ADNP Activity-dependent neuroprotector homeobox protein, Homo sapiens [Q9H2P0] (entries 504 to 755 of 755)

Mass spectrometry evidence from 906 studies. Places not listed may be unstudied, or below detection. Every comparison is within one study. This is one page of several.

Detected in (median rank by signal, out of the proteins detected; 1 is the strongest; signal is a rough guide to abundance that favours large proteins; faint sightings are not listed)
• proximal tubular epithelial cells [rank 3300 of 6400 (1 study)]
• A549-ACE2 cells (Homo sapiens with Severe acute respiratory syndrome-related coronavirus) [rank 3100 of 5700 (1 study)]
• HFF-1 cells (Homo sapiens with Human betaherpesvirus 5) [rank 3000 of 5100 (1 study)]
• AGS cells [rank 3400 of 6400 (2 studies, 3300 to 3500)]
• HEL cells [rank 3200 of 5500 (1 study)]
• H441 cells [rank 3700 of 7700 (2 studies, 3400 to 4100)]
• trophoblast stem cells [rank 3100 of 5200 (2 studies, 2100 to 4100)]
• KGN cells [rank 2700 of 4100 (1 study)]
• RPE1 cells [rank 3100 of 5100 (2 studies, 2600 to 3500)]
• iPSC-derived macrophages [rank 4100 of 9100 (1 study)]
• liver endothelial cells [rank 4000 of 8400 (1 study)]
• MEG-01 cells [rank 3700 of 7300 (2 studies, 3400 to 4000)]
• cardiac endothelial cells [rank 4100 of 8400 (1 study)]
• granulosa cells [rank 3200 of 5200 (2 studies, 2800 to 3600)]
• CaOV3 cells [rank 3200 of 5000 (1 study)]
• patient-derived tumoroids [rank 3700 of 6600 (1 study)]
• liver metastasis [rank 3800 of 7000 (1 study)]
• differentiated neural progenitor cells [rank 3500 of 5900 (1 study)]
• melanoma [rank 4000 of 7400 (2 studies, 3800 to 4200)]
• bone marrow mesenchymal stromal cells [rank 3500 of 5800 (1 study)]
• endothelial colony forming cells [rank 4200 of 8300 (1 study)]
• iPSC-derived midbrain dopaminergic neurons [rank 3800 of 6800 (2 studies, 3700 to 3900)]
• pelvis [rank 3400 of 5400 (1 study)]
• blood outgrowth endothelial cells [rank 4300 of 8300 (1 study)]
• tonsil [rank 3300 of 5000 (1 study)]
• blastocyst [rank 3700 of 5800 (1 study)]
• placenta barrier model [rank 4000 of 7000 (1 study)]
• exocrine pancreas [rank 4000 of 6700 (1 study)]
• articular chondrocytes [rank 4100 of 7200 (1 study)]
• cultured adipocytes [rank 3800 of 6000 (1 study)]
• MRC-5 cells (Homo sapiens with Simian adenovirus Y25 with Severe acute respiratory syndrome coronavirus 2) [rank 3800 of 5900 (1 study)]
• colon goblet cells [rank 4100 of 6800 (1 study)]
• head and neck squamous cell carcinoma tumor [rank 4800 of 9200 (1 study)]
• dermal fibroblasts [rank 4000 of 6200 (4 studies, 2900 to 4900)]
• adrenal gland [rank 4200 of 6900 (2 studies, 4000 to 4400)]
• lung tumor [rank 4200 of 6800 (2 studies, 4000 to 4400)]
• kidney [rank 4100 of 6400 (1 study)]
• liver spheroids [rank 4000 of 5900 (1 study)]
• IMR-90 cells [rank 4600 of 7500 (1 study)]
• hepatic stellate cells [rank 4300 of 6400 (1 study)]
• hippocampal graft (Homo sapiens with Mus musculus) [rank 4900 of 7600 (1 study)]
• cholangiocytes [rank 5200 of 7500 (1 study)]

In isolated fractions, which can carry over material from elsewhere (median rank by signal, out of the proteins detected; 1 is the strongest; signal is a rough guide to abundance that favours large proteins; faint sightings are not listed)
• Huh7 cells, nucleus [rank 240 of 4200 (1 study)]
• RPE1 cells, chromatin [rank 290 of 4600 (1 study)]
• KBM-7 cells, chromatin [rank 270 of 3200 (1 study)]
• HEK293 cells, chromatin [rank 420 of 4500 (1 study)]
• fibroblasts, nucleus [rank 560 of 6600 (1 study)]
• fibroblasts, nucleus (Homo sapiens with Murine respirovirus) [rank 580 of 6600 (1 study)]
• ARH-77 cells, cell surface [rank 380 of 2500 (1 study)]
• RS4;11 cells, cell surface [rank 390 of 2600 (1 study)]
• BEL-1 cells, cell surface [rank 420 of 2300 (1 study)]
• KOPN-8 cells, cell surface [rank 430 of 2100 (1 study)]
• U2OS cells, chromatin [rank 560 of 3600 (2 studies, 310 to 820)]
• SEM cells, cell surface [rank 490 of 2400 (1 study)]
• kidney organoids, extracellular matrix [rank 620 of 3500 (1 study)]
• naive pluripotent stem cells, chromatin [rank 790 of 5600 (1 study)]
• HCT116 cells, nucleus [rank 640 of 3700 (2 studies, 590 to 700)]
• HEK293F cells, nucleus [rank 780 of 5100 (1 study)]
• U2OS cells, microtubule-enriched residue [rank 590 of 2800 (1 study)]
• MCF7 cells, extracellular vesicles [rank 590 of 2600 (1 study)]
• BLaER1 cells, chromatin [rank 820 of 4800 (1 study)]
• U2OS cells, nucleus [rank 670 of 3100 (1 study)]
• BV-173 cells, cell surface [rank 610 of 2500 (1 study)]
• SK-BR-3 cells, membranes [rank 610 of 2500 (1 study)]
• AMO-1 cells, cell surface [rank 640 of 2600 (1 study)]
• RPMI 8226 cells, cell surface [rank 730 of 3400 (1 study)]
• foreskin fibroblasts, nucleus [rank 850 of 4500 (1 study)]
• TOM-1 cells, cell surface [rank 620 of 2300 (1 study)]
• EBV B lymphoblastoid cells, cell surface [rank 670 of 2700 (1 study)]
• HEK293 cells, Sarkosyl-soluble fraction [rank 750 of 3300 (1 study)]
• NCI-H358 tumoroids, extracellular matrix extract [rank 660 of 2500 (1 study)]
• REH cells, cell surface [rank 640 of 2300 (1 study)]
• SUP-B15 cells, cell surface [rank 660 of 2300 (1 study)]
• fetal cortex cerebroids, soluble ECM fraction [rank 730 of 2800 (1 study)]
• kidney organoids, cellular fraction [rank 970 of 4100 (1 study)]
• pancreatic cancer cell lines, cell surface [rank 910 of 3600 (1 study)]
• BEAS-2B cells, nucleus [rank 920 of 3600 (1 study)]
• SU-DHL-5 cells, chromatin [rank 950 of 3400 (1 study)]
• HEK293 cells, nucleoplasm [rank 990 of 3400 (1 study)]
• LS1034 cells, culture medium [rank 1300 of 5700 (1 study)]
• HBEC34-KT cells, culture medium [rank 1300 of 5000 (1 study)]
• HEK293T cells, microsomes [rank 1500 of 6400 (1 study)]
• MDA-MB-231 cells, nucleus [rank 1400 of 4600 (1 study)]
• engineered vascular tissue, ECM-enriched extract (guanidine) [rank 1800 of 7800 (1 study)]
• iPSC-derived cardiac fibroblast matrix, decellularized extracellular matrix [rank 1600 of 5700 (1 study)]
• angular gyrus, sarkosyl-insoluble fraction [rank 1900 of 7500 (1 study)]
• glioblastoma cells, mitochondria-associated membranes [rank 2200 of 7500 (1 study)]

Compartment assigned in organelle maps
• nucleus [NCI-H1568 cells, NCI-H2009 cells, NCI-H727 cells, U2OS cells, liver, HEK293 cells, SGBS adipocytes, SGBS preadipocytes, iNeurons]
• chromatin [U2OS cells, THP-1 cells, CFBE41o- cells, A549 cells]

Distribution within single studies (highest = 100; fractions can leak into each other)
• bone cancer cell lines 100, endometrium cancer cell lines 83, urinary tract cancer cells 73, autonomic ganglia cancer cell lines 65, down to kidney cancer cell lines 43
• MCF7 cells 100, HCC1569 cells 96, SK-BR-3 cells 94, HCC1187 cells 74, down to BT-549 cells 56
• MCF7 cells 100, HCC1419 cells 98, MDA-MB-157 cells 87, SUM149PT cells 62, down to HCC38 cells 52
• MDA-MB-453 cells 100, HCC1599 cells 77, HCC2157 cells 72, SUM185PE cells 69, down to HCC1937 cells 48
• embryoid bodies 100, induced pluripotent stem cells 64, foreskin fibroblasts 35
• embryoid bodies 100, embryonic stem cells 82, foreskin fibroblasts 56
• RS4;11 cells 100, THP-1 cells 75, Kasumi-1 cells 74, ME-1 cells 73, down to HEL92.1.7 cells 37
• SK-BR-3 cells membranes 100, Caco-2 cells membranes 29, PNT2 cells membranes 20
• induced pluripotent stem cells 100, iPSC-derived endothelial cells 25, HUVEC 20
• PH5CH hepatocytes 100, SNU-182 cells 89, HuH-1 cells 77, Hep3B cells 69, down to PLC/PRF/5 cells 38
• MCF7 cells 100, SK-MEL-147 cells 52, SK-MEL-2 cells 49, NCI-H2030 cells 48, down to A431 cells 33
• PH5CH-LTm cells 100, PH5CH cells 95, SNU-182 cells 85, PH5CM-LTb1 cells 83, down to PLC/PRF/5 cells 36
• GIN31 cells 100, GIN8 cells 87, GIN28 cells 34, astrocytes 23
• IGROV1 cells 100, OVSAHO cells 83, NIH:OVCAR-3 cells 80, A2780 cells 71, down to JHOC-5 cells 26
• fractions of neural stem cells: nucleus 100, whole 18, cytosol 4
• fractions of HEK293T cells: whole 100, microsomes 63, REEP5-positive ER membrane vesicles 47
• fractions of HEK293T cells: whole 100, microsomes 55, SEC61b-positive ER membrane vesicles 35

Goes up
• HIV-1 and SARS-CoV-2 co-infection vs mock, in primary human brain astrocytes cultured from healthy cortical tissue: 1.3× (n=3)
• triple-negative breast tumor vs matched adjacent non-tumor tissue, in surgically resected breast tissue from patients with triple-negative breast cancer: 1.7× (n=9)
• BT-549 triple-negative breast cancer cells vs non-tumorigenic MCF-10A cells, in human BT-549 breast cancer cells vs human MCF-10A breast epithelial cells: 2× (n=9)
• colorectal cancer tumor vs adjacent normal tissue, in colon tissue from colorectal cancer patients: 1.9× (n=45)
• embryoid bodies vs iPSCs, in embryoid bodies differentiated from human hi12 iPSCs vs human hi12 induced pluripotent stem cells: 1.5× (n=3)
• neoplastic parenchyma vs histologically healthy acinar parenchyma, in microdissected parenchymal regions of pancreas from pancreatic ductal adenocarcinoma patients: 3.5× (n=9)
• invasive carcinoma vs FOXJ1-negative epithelium, in laser-microdissected epithelial cells from human fallopian tube lesions and high-grade serous carcinoma: 1.6× (n=6)
• HNF4A DNA-binding domain deletion vs wild type, at day 9, in hepatic progenitor cells (day 9 of differentiation) derived from human embryonic stem cells: 1.5× (n=4)
• LYN knockout vs wild type, in secreted proteins in serum-free conditioned medium of human HS-5 bone marrow stromal cells: quantified only in LYN KO (n=3)
• Ngn2-induced neurons (18 days) vs hiPSCs, in human hiPSC-derived Ngn2-induced neurons vs human hiPSCs: 1.6× (n=2)
• iPSC 201B7 vs parental dermal fibroblasts, in human induced pluripotent stem cells 201B7 vs human dermal fibroblasts HDF1388 in culture: 3.8× (n=3)
• day 3 of neuronal differentiation vs undifferentiated iPSCs, in human KOLF2.1J iPSCs differentiated into neurons in culture: 1.9× (n=5)
• day 7 of neuronal differentiation vs undifferentiated iPSCs, in human KOLF2.1J iPSCs differentiated into neurons in culture: 1.9× (n=5)
• day 3 vs day 0 of doxycycline-induced NGN3 differentiation, in human NGN3-inducible iPSC-derived neurons (NGN3m line) differentiated in culture: 1.6× (n=3)
• day 5 vs day 0 of doxycycline-induced NGN3 differentiation, in human NGN3-inducible iPSC-derived neurons (NGN3m line) differentiated in culture: 1.7× (n=3)
• hepatocellular carcinoma tumor vs adjacent non-tumor tissue, in liver tissue from patients with hepatocellular carcinoma: 4.5× (n=124)
• large cell neuroendocrine carcinoma vs adenocarcinoma, in early-stage non-small cell lung cancer tumours: 1.6× (n=10)
• MDA-MB-231 triple-negative breast cancer cells vs non-tumorigenic MCF-10A cells, in human MDA-MB-231 breast cancer cells vs human MCF-10A breast epithelial cells: 2× (n=9)
• day 21 neural stem cells vs day 0 iPSCs, in 3D neural stem cell spheroids derived from human SBAD2 iPSCs by neural induction vs human SBAD2 induced pluripotent stem cells: 1.6× (n=5)
• oxaliplatin vs untreated, both with OGT knockdown, in human SW620 colorectal cancer cells: 1.6× (n=3)

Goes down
• PeS-9 (4 µM, 48 h) vs DMSO vehicle, in human 22Rv1 prostate cancer cells: 1.8× (n=3)
• 22Rv1 prostate cancer cells vs benign RWPE-1 cells, both in MEM, in human 22Rv1 prostate cancer cells vs human RWPE-1 benign prostate epithelial cells: 1.5× (n=3)
• bleomycin (60 ug/mL, 72 h) vs DMSO control, in human A549 lung adenocarcinoma cells: 1.6× (n=5)
• 4 Gy ionizing radiation vs unirradiated, both PRDX6 knockdown, in human A549 lung carcinoma cells: 1.6× (n=3)
• differentiated cells vs stem cells, in differentiated epithelial cells of human colon organoids grown in vitro vs stem cells of human colon organoids grown in vitro: 1.6× (n=3)
• cortical organoids (IDMA medium) vs undifferentiated iPSCs, in 10-week cortical organoids differentiated from human induced pluripotent stem cells vs human induced pluripotent stem cells (UCLiOO017-A-1 line): 1.5× (n=3)
• cortical organoids (BrainPhys medium) vs undifferentiated iPSCs, in 10-week cortical organoids differentiated from human induced pluripotent stem cells vs human induced pluripotent stem cells (UCLiOO017-A-1 line): 6× (n=3)
• covalent PIN1 inhibitor CL41 vs DMSO, in cultured human cells: 1.3× (n=2)
• 120 days of differentiation vs undifferentiated stem cells, in human neocortex-derived neuroepithelial stem cell cultures: 1.7× (n=2)
• DAP5 shRNA knockdown vs non-targeting shRNA, in human H9 embryonic stem cells grown on Matrigel after passage on mouse feeder fibroblasts: 1.7× (n=4)
• doxycycline-induced EWSR1-FLI1 knockdown vs untreated, in human EW-7 Ewing sarcoma cells with doxycycline-inducible EWSR1-FLI1 shRNA: 1.5× (n=3)
• 5 µM FRB44 vs untreated, in patient-derived GNS166 glioma stem cells cultured as adherent neural stem cell cultures: 2.1× (n=4)
• 5 µM FRB56 vs untreated, in patient-derived GNS166 glioma stem cells cultured as adherent neural stem cell cultures: 2.3× (n=4)
• Httex1 72Q vs Httex1 16Q, in urea-soluble insoluble fraction of human HEK293 cells transfected with huntingtin exon 1 constructs: 2.3× (n=3)
• cysteine-free medium vs complete medium (24 h), in human HEK293T cells: 1.5× (n=4)
• 14 days on 2D polystyrene vs day 0, in CD34-positive hematopoietic stem cells from mobilized peripheral blood of healthy donors, expanded in vitro: 1.6× (n=4)
• 14 days on 3D PDMS scaffolds vs day 0, in CD34-positive hematopoietic stem cells from mobilized peripheral blood of healthy donors, expanded in vitro: 1.8× (n=4)
• PSTK knockout vs wild type, both treated with BSO, in human HT-1080 cells: 1.5× (n=5)
• ionizing radiation-induced senescence vs proliferating cells, in human hTERT RPE-1 retinal pigment epithelial cells: 3.2× (n=4)
• replicative senescent vs proliferative, in NP-40-insoluble fraction of human IMR90 lung fibroblasts: 1.7× (n=4)
• replicative senescent vs proliferative, both ATP-supplemented, in NP-40-insoluble fraction of human IMR90 lung fibroblasts: 1.6× (n=4)
• replicative senescent vs proliferative, in NP-40-soluble fraction of human IMR90 lung fibroblasts: 1.5× (n=4)
• replicative senescent vs proliferative, in total lysate of human IMR90 lung fibroblasts: 1.5× (n=4)
• Inflachromene (5 days) vs untreated, in proliferative early-passage human IMR90 lung fibroblasts: 2.4× (n=3)
• induced hepatocytes vs iPSCs, both control, in induced hepatocytes differentiated from human iPSCs in culture vs human induced pluripotent stem cells: 1.8× (n=5)
• day 40 neurons vs undifferentiated iPSCs, in human iPSC-derived NGN2-induced glial-free excitatory neurons (igNeurons) differentiated from iPSCs: 2.7× (n=3)
• day 60 vs day 5 of maturation, wild type, in human iPSC-derived cardiomyocytes: 3.9× (n=3)
• day 60 vs day 5 of maturation, cTnC D65A mutant, in human iPSC-derived cardiomyocytes: 3.6× (n=3)
• iPSC-derived endothelial cells (day 21) vs undifferentiated iPSCs, in human iPSC-derived endothelial cells vs human induced pluripotent stem cells: 3.6× (n=3)
• day 17 of differentiation vs day 0 iPSCs, in human Ff-I01 iPSCs differentiated into hepatocyte-like cells in 2D culture: 1.8× (n=2)
• day 21 of differentiation vs day 0 iPSCs, in human Ff-I01 iPSCs differentiated into hepatocyte-like cells in 2D culture: 2.5× (n=3)
• apical-out suspension culture vs Matrigel culture, both in differentiation medium for 6 days, in human jejunal enteroids derived from adult stem cells: 7× (n=4)
• heat shock (0 h recovery) vs mock shock, in NP-40-soluble proteins of human K562 cells: 1.7× (n=3)
• heat shock (1 h recovery) vs mock shock, in NP-40-soluble proteins of human K562 cells: 1.6× (n=3)
• heat shock (2 h recovery) vs mock shock, in NP-40-soluble proteins of human K562 cells: 1.5× (n=3)
• heat shock (3 h recovery) vs mock shock, in NP-40-soluble proteins of human K562 cells: 1.5× (n=3)
• hepatocellular carcinoma vs intrahepatic cholangiocarcinoma on normal liver, in fresh-frozen tumour tissue from patients with liver or bile duct cancers: 11× (n=6)
• 10 nM R1881 vs ethanol vehicle, in human LNCaP cells grown in charcoal-stripped serum medium: 1.6× (n=3)
• TGF-β1 (10 days) vs untreated, in human MCF10A cells: 1.3× (n=2)
• palbociclib (7 days) vs DMSO, in serum-containing medium, in human MDA-MB-231 breast cancer cells: 1.7× (n=2)
• palbociclib (7 days) vs DMSO, serum-free medium for the last 24 h, in human MDA-MB-231 breast cancer cells: 1.7× (n=3)
• BCL2 inhibitor (72 h) vs DMSO, in human high-grade serous ovarian cancer cells: 1.7× (n=3)
• JWJ-01-306 (5 days) vs DMSO, in human pancreatic ductal adenocarcinoma cells: 1.5× (n=3)
• day 59 duct-like organoids vs day 13 pancreatic progenitors, in pancreatic cells differentiated in vitro from human embryonic stem cell line HUES8: 1.3× (n=3)
• 5 uM brequinar (7 days) vs DMSO, in human PaTu-8902 pancreatic cancer cells: 1.3× (n=3)
• ZNF217 knockout vs wild type, in human RC-K8 lymphoma cell clones: 1.4× (n=4)
• day 8 vs day 0 of neuronal induction, 2D culture, in human ReNcell neural stem cells differentiated into neurons: 1.6× (n=2)
• day 18 vs day 0 of neuronal induction, 2D culture, in human ReNcell neural stem cells differentiated into neurons: 1.8× (n=2)
• day 8 vs day 0 of neuronal induction, 3D culture, in human ReNcell neural stem cells differentiated into neurons: 1.3× (n=2)
• day 18 vs day 0 of neuronal induction, 3D culture, in human ReNcell neural stem cells differentiated into neurons: 1.4× (n=2)
• palbociclib alone (enlarged) vs palbociclib plus Torin1 for 6 days, in human RPE1 cells arrested in G1 with palbociclib: 1.4× (n=3)
• FLCN knockout vs FLCN wild-type, in human RPTEC/TERT1 renal proximal tubular epithelial cells: 1.7× (n=3)
• 10 µM TBBPA vs DMSO (8 days), in in vitro differentiated human SGBS adipocytes: 1.7× (n=4)
• FT671 vs DMSO, undifferentiated, in human SH-SY5Y neuroblastoma cells: 1.6× (n=3)
• differentiation for 10 days vs undifferentiated, wild type, in human SH-SY5Y neuroblastoma cells: 1.7× (n=3)
• 10-fold excess cysteine vs complete medium (24 h), in human SKBR3 cells: 1.7× (n=3)
• MZ1-resistant vs parental, in human SUM159 breast cancer cells: 1.5× (n=4)
• PMA-differentiated M0 macrophages vs undifferentiated THP-1 monocytes, in PMA-differentiated human THP-1 macrophages vs human THP-1 cells: 2.1× (n=3)
• aging vs control, in human WI-38 fibroblast cells: 2.6×

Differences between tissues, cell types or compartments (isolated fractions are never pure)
• blood outgrowth endothelial cells vs umbilical vein endothelial cells, both untreated, in Homo sapiens: 1.8× lower (n=3)
• immune-enriched vs tumor-enriched cellular neighborhood, in archival FFPE triple-negative breast cancer tissue, laser-microdissected cellular neighborhoods: 2.5× lower (n=4)
• nucleus vs cytosol, resting cells, in Homo sapiens CD4+ T cells: 6.4× higher (n=3)
• nucleus vs cytoplasm in mock-infected cells, in Homo sapiens cultured cells: 110× higher (n=4)
• fibroblasts vs iPSCs, in Homo sapiens: 1.8× lower (n=3)
• foreskin fibroblasts vs H9 embryonic stem cells, in Homo sapiens: 1.5× lower (n=3)
• foreskin fibroblasts vs HS980 embryonic stem cells, in Homo sapiens: 1.4× lower (n=3)
• nuclear vs cytoplasmic fraction, mock-infected, in Homo sapiens foreskin fibroblasts: 13× higher (n=3)
• HCT116 vs HCT15 cells, both with BSA vehicle, in Homo sapiens: 1.9× higher (n=6)
• nuclear fraction vs cytoplasmic fraction, in Homo sapiens HEK293F cells: 40× higher (n=4)
• microsomes vs cell lysate, in human HEK293T cells expressing cleavable epitope-tagged REEP5: 1.7× lower (n=3)
• microsomes vs cell lysate, in human HEK293T cells expressing cleavable epitope-tagged SEC61b: 1.9× lower (n=3)
• HepG2 cells vs PH5CH hepatocytes, in Homo sapiens: 1.8× lower (n=3)
• HT-29 cells vs iPSCs, in Homo sapiens: 1.4× higher (n=3)
• HUVECs vs iPSCs, in Homo sapiens: 4.7× lower (n=3)
• neurites vs somata, wild-type ZNF804A, in Homo sapiens iPSC-derived cortical neurons: 2.7× lower (n=5)
• KURAMOCHI vs CAOV3 cells, in Homo sapiens: 1.6× higher (n=6)
• CD44-negative GLAST-negative oligodendrocyte-like cells vs CD44-positive GLAST-positive astrocyte-like cells, in sorted cells of the IDH1-mutant astrocytoma-derived line LGG275 after growth factor withdrawal: 1.6× higher (n=3)
• liver sinusoidal endothelial cells vs hepatocytes, in Homo sapiens: 2.8× higher (n=3)
• nucleus vs whole cell input, in human neural stem cells: 4.4× higher (n=4)
• nucleus vs cytosol, in human neural stem cells: 17× higher (n=4)
• RS4;11 B-ALL cells vs EBV B lymphoblastoid cells, in Homo sapiens cell surface: 1.9× higher (n=3)

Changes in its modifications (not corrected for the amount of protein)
• K427 acetylation (Q9H2P0): HDAC3 knockout with catalytically inactive HDAC3 vs wild type, in human HAP1 cells: 1.3× higher (n=3)
• K84 acetylation (Q9H2P0): MS-275 (3 µM, 24 h) vs untreated, in human HAP1 cells: 1.4× lower (n=3)
• S11 phosphorylation (Q9H2P0): prostaglandin E2 vs untreated, in human primary CD8+ T cells: 5.5× lower (n=5)
• S409 phosphorylation (Q9H2P0): 10% serum (10 min) vs untreated, in human BT-474 cells: 2.2× higher (n=4)
• S409 phosphorylation (Q9H2P0): 10% serum (10 min) vs untreated, in human cardiac myocytes (HCM) in culture: 26× higher (n=4)
• S409 phosphorylation (Q9H2P0): 10% serum (10 min) vs untreated, in human DLD-1 cells: 5× higher (n=4)
• S409 phosphorylation (Q9H2P0): 10% serum (10 min) vs untreated, in human ML-1 cells: 5.6× higher (n=4)
• S409 phosphorylation (Q9H2P0): MRTX1257 (72 h) vs DMSO, in human SW837 colorectal cancer cells: 1.5× lower (n=4)
• S415 phosphorylation (Q9H2P0): cisplatin for 24 h vs untreated, V5 control cells, in human OVCAR5 ovarian cancer cells: 2.6× lower (n=4)
• S415 phosphorylation (Q9H2P0): DYRK1A(WT)-SFB overexpression vs parental, in human RPE-1 retinal pigment epithelial cells: 1.7× lower (n=4)
• S415 phosphorylation (Q9H2P0): kinase-dead DYRK1A(K188R)-SFB vs wild-type DYRK1A-SFB overexpression, in human RPE-1 retinal pigment epithelial cells: 1.5× higher (n=4)
• S608 phosphorylation (Q9H2P0): 30 min anti-IgM stimulation vs unstimulated, both with DMSO solvent, in human BL-2 Burkitt lymphoma cells: 2.3× lower (n=2)
• S608 phosphorylation (Q9H2P0): LB-100 (4 µM, 12 h) vs untreated, in human SW-480 colorectal adenocarcinoma cells: 1.6× higher (n=4)
• S709 phosphorylation (Q9H2P0): hypoxia and glucose deprivation vs normoxia and glucose-replete, in human 5637 bladder cancer cells: 2.2× lower (n=3)
• S709 phosphorylation (Q9H2P0): 30 min anti-IgM stimulation vs unstimulated, both with DMSO solvent, in human BL-2 Burkitt lymphoma cells: 1.7× lower (n=2)
• S709 phosphorylation (Q9H2P0): orthochromatic stage vs polychromatophilic stage, in FACS-sorted erythroid cells from in vitro differentiation of human CD34+ hematopoietic stem and progenitor cells: 1.6× lower (n=4)
• S709 phosphorylation (Q9H2P0): Salmonella infection (30 min) vs uninfected, in human HCT116 cells: 1.5× lower (n=3)
• S709 phosphorylation (Q9H2P0): Salmonella infection (2 h) vs uninfected, in human HCT116 cells: 2× lower (n=3)
• S709 phosphorylation (Q9H2P0): USP7 inhibitor (4 h) vs untreated, in human retinal pigment epithelial cells: 1.6× higher (n=2)
• S709 phosphorylation (Q9H2P0): okadaic acid vs untreated, in human retinal pigment epithelial cells: 1.9× higher (n=3)
• S709 phosphorylation (Q9H2P0): DYRK1B-SFB overexpression (doxycycline, 36 h) vs DYRK1B control line, in human RPE1 epithelial cells: 2.3× higher (n=2)
• S709 phosphorylation (Q9H2P0): 10 µM ALGERNON (72 h) vs untreated, in human U251 glioblastoma cells: 1.8× higher (n=4)
• S736 phosphorylation (Q9H2P0): okadaic acid vs untreated, in human retinal pigment epithelial cells: 2.4× higher (n=3)
• S904 phosphorylation (Q9H2P0): 4 days vs 0 min of differentiation, in human pluripotent stem cells differentiating into cerebral organoids: 2.3× higher (n=4)
• S904 phosphorylation (Q9H2P0): 8 days vs 0 min of differentiation, in human pluripotent stem cells differentiating into cerebral organoids: 2.5× higher (n=4)
• S921 phosphorylation (Q9H2P0): cisplatin for 24 h vs untreated, V5-CT45 cells, in human OVCAR5 ovarian cancer cells: 2× lower (n=4)
• S921 phosphorylation (Q9H2P0): USP7 inhibitor (4 h) vs untreated, in human retinal pigment epithelial cells: 1.7× higher (n=2)
• S921 phosphorylation (Q9H2P0): 4 days vs 0 min of differentiation, in human pluripotent stem cells differentiating into cerebral organoids: 1.3× higher (n=4)
• S921 phosphorylation (Q9H2P0): 8 days vs 0 min of differentiation, in human pluripotent stem cells differentiating into cerebral organoids: 1.3× higher (n=4)
• S921 phosphorylation (Q9H2P0): LB-100 (4 µM, 12 h) vs untreated, in human SW-480 colorectal adenocarcinoma cells: 1.5× lower (n=4)
• S953 phosphorylation (Q9H2P0): USP7 inhibitor (2 h) vs untreated, in human retinal pigment epithelial cells: 1.3× lower (n=3)
• S953 phosphorylation (Q9H2P0): USP7 inhibitor (4 h) vs untreated, in human retinal pigment epithelial cells: 1.4× lower (n=2)
• S953 phosphorylation (Q9H2P0): okadaic acid vs untreated, in human retinal pigment epithelial cells: 1.4× lower (n=3)
• S953 phosphorylation (Q9H2P0): LB-100 (4 µM, 12 h) vs untreated, in human SW-480 colorectal adenocarcinoma cells: 1.6× lower (n=4)
• S970 phosphorylation (Q9H2P0): 10% serum (10 min) vs untreated, in human BT-474 cells: 1.9× higher (n=4)
• S98 phosphorylation (Q9H2P0): activation for 18 h vs unstimulated, in human Jurkat T cells: 1.8× lower (n=3)
• S98 phosphorylation (Q9H2P0): cisplatin for 24 h vs untreated, V5-CT45 cells, in human OVCAR5 ovarian cancer cells: 3.3× lower (n=4)
• S98 phosphorylation (Q9H2P0): vvDD-IL2 vaccinia virus infection vs mock, in human PANC-1 pancreatic carcinoma cells: 1.8× lower (n=4)
• S98 phosphorylation (Q9H2P0): ZNF217 knockout vs wild type, in human RC-K8 lymphoma cell clones: 2.9× lower (n=4)
• S98 phosphorylation (Q9H2P0): DYRK1B-SFB overexpression (doxycycline, 36 h) vs DYRK1B control line, in human RPE1 epithelial cells: 1.7× lower (n=2)
• S98 phosphorylation (Q9H2P0): DYRK1A(WT)-SFB overexpression vs parental, in human RPE-1 retinal pigment epithelial cells: 3.9× lower (n=4)
• S98 phosphorylation (Q9H2P0): kinase-dead DYRK1A(K188R)-SFB vs wild-type DYRK1A-SFB overexpression, in human RPE-1 retinal pigment epithelial cells: 3.7× higher (n=4)
• S98 phosphorylation (Q9H2P0): 4 days vs 0 min of differentiation, in human pluripotent stem cells differentiating into cerebral organoids: 1.5× higher (n=4)
• S98 phosphorylation (Q9H2P0): 8 days vs 0 min of differentiation, in human pluripotent stem cells differentiating into cerebral organoids: 1.7× higher (n=4)
• S982 phosphorylation (Q9H2P0): Humanin (200 nM, 12 h) vs untreated, in patient-derived glioblastoma stem-like cells grown in culture: 2.3× higher (n=3)